Protein changes in Zymomonas mobilis ZM4 after 15 minutes of oxygen exposure

Zymomonas mobilis ZM4 grown anaerobically in glucose minimal medium was transferred to shaken, aerobic conditions at mid-exponential phase. Proteins after 15 minutes in air were compared with the same cultures just before transfer. Oxygen and the reactive oxygen species it generates can damage iron–sulfur enzymes, and they inactivate nitrogenase.

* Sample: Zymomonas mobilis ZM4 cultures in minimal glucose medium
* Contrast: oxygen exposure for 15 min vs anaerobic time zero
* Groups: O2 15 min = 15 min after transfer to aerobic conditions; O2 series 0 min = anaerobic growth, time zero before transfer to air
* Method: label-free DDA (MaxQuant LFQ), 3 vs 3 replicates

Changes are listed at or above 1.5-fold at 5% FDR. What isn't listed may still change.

Of 1574 proteins compared, 27 were higher and 11 lower in “O2 15 min” than in “O2 series 0 min”.

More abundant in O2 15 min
ZMO1753 (Oxidoreductase FAD/NAD(P)-binding domain protein) [Q5NLN3]: 5.5×, 3/3 agree, q=1e-07; ZMO2009 (DUF465 domain-containing protein) [D2N0W5]: 3.4×, 3/3 agree, q=0.0006; ZMO0678 (Nitroreductase) [Q5NPQ8]: 2.6×, 3/3 agree, q=0.001; ZMO1732 (Alkyl hydroperoxide reductase/ Thiol specific antioxidant/ Mal allergen) [Q5NLQ4]: 2.5×, 3/3 agree, q=6e-05; leuA (2-isopropylmalate synthase (EC 2.3.3.13) (Alpha-IPM synthase) (Alpha-isopropylmalate synthase)) [Q5NP33]: 2.3×, 3/3 agree, q=2e-06; ZMO0256 (D-lactate dehydrogenase (EC 1.1.1.28)) [Q5NQX4]: 2.2×, 3/3 agree, q=1e-05; ZMO1211 (Pyridine nucleotide-disulfide oxidoreductase dimerization region) [Q5NN75]: 2.2×, 3/3 agree, q=7e-05; ZMO0422 (Transcriptional regulator, BadM/Rrf2 family) [Q5NQF8]: 2.2×, 3/3 agree, q=0.0002; ZMO1113 (FAD-dependent pyridine nucleotide-disulfide oxidoreductase) [Q5NNH3]: 2.1×, 3/3 agree, q=8e-06; ZMO1060 (Superoxide dismutase (EC 1.15.1.1)) [Q5NNM6]: 2.1×, 3/3 agree, q=0.0006; ZMO1372 (Short-chain dehydrogenase/reductase SDR) [Q5NMR4]: 1.9×, 3/3 agree, q=0.01; ZMO0085 (Methyl-accepting chemotaxis sensory transducer) [Q5NRE5]: 1.8×, 3/3 agree, q=0.0007; ddh (2-hydroxyacid dehydrogenase homolog) [P30799]: 1.7×, 3/3 agree, q=0.0005; ZMO0740 (CsbD family protein) [Q5NPJ6]: 1.7×, 3/3 agree, q=0.0002; ZMO1069 (Heat shock protein DnaJ domain protein) [Q5NNL7]: 1.7×, 3/3 agree, q=0.02; ZMO0208 (GCN5-related N-acetyltransferase) [Q5NR22]: 1.7×, 3/3 agree, q=0.0007; ZMO1603 (Beta-lactamase hydrolase-like protein phosphatase-like domain-containing protein) [Q5NM33]: 1.6×, 3/3 agree, q=0.01; ZMO0753 (Glutaredoxin 3) [Q5NPI3]: 1.6×, 3/3 agree, q=0.0009; ZMO1101 (tRNA threonylcarbamoyladenosine biosynthesis protein TsaE) [Q5NNI5]: 1.6×, 3/3 agree, q=0.04; ZMO0918 (Catalase (EC 1.11.1.6)) [Q5NP18]: 1.6×, 3/3 agree, q=0.0009; hpf (Ribosome hibernation promoting factor (HPF)) [Q5NRJ2]: 1.6×, 3/3 agree, q=0.002.
ZMO1750 (Proteinase inhibitor I42 chagasin domain-containing protein) [Q5NLN6]: 1.6×, 3/3 agree, q=0.003; atpB (ATP synthase subunit a) [Q5NPR9]: 1.5×, 3/3 agree, q=0.03; ZMO0631 (Sigma54 specific transcriptional regulator, Fis family) [Q5NPV1]: 1.5×, 3/3 agree, q=0.003; ZMO0286 (26 kDa periplasmic immunogenic protein) [Q5NQU4]: 1.5×, 3/3 agree, q=0.0003; ZMO0674 (Cupin domain-containing protein) [Q5NPR2]: 1.5×, 3/3 agree, q=0.01; ZMO1754 (Aldehyde Dehydrogenase) [Q5NLN2]: 1.5×, 3/3 agree, q=3e-05.

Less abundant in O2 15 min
ZMO0394 (Uncharacterized protein) [Q5NQI6]: 3×, 3/3 agree, q=0.01; ZMO0069 (Major tail tube protein) [Q5NRG1]: 2×, 3/3 agree, q=0.009; ZMO1020 (Orn/DAP/Arg decarboxylase 2) [Q5NNR6]: 1.9×, 3/3 agree, q=0.003; ZMO1824 (Nitrogenase protein alpha chain (EC 1.18.6.1)) [Q5NLG2]: 1.7×, 3/3 agree, q=0.0007; ZMO0665 (YnbE-like lipoprotein) [Q5NPS1]: 1.7×, 3/3 agree, q=0.04; ZMO1607 (Septum formation initiator) [Q5NM29]: 1.6×, 3/3 agree, q=0.006; ZMO1026 (Uncharacterized protein) [Q5NNR0]: 1.6×, 3/3 agree, q=0.006; ZMO0508 (GCN5-related N-acetyltransferase) [Q5NQ73]: 1.6×, 3/3 agree, q=0.02; ZMO0055 (Probable membrane transporter protein) [Q5NRH5]: 1.6×, 3/3 agree, q=0.03; ZMO0033 (UPF0260 protein ZMO0033) [Q5NRJ7]: 1.6×, 3/3 agree, q=0.01; ZMO0666 (DUF1318 domain-containing protein) [Q5NPS0]: 1.5×, 3/3 agree, q=0.03.

Several oxidative-stress defences increase together: superoxide dismutase, catalase, alkyl hydroperoxide reductase, glutaredoxin 3 and a nitroreductase. An Rrf2-family regulator and D-lactate dehydrogenase also rise. The nitrogenase alpha chain is already lower. Part of any change over time may reflect growth into late exponential phase as well as oxygen.